THP3 – Protein THP3, Saccharomyces cerevisiae [Q12049]

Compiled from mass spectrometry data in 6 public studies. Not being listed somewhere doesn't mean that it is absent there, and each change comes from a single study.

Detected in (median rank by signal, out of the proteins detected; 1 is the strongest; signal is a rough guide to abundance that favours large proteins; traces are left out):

- cultured cells; no. 2600 of 4000 (4 studies, 1800 to 2900)

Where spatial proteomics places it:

- nucleus; yeast cells

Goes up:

- 8 mM DTT (2 h) vs untreated, in whole-cell homogenate of Saccharomyces cerevisiae (strain SSY122) cells grown in SCD medium: 1.9x (n=3)

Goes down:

- oleate vs glucose as carbon source, in whole cells of Saccharomyces cerevisiae strain BY4741: 1.7x (n=4)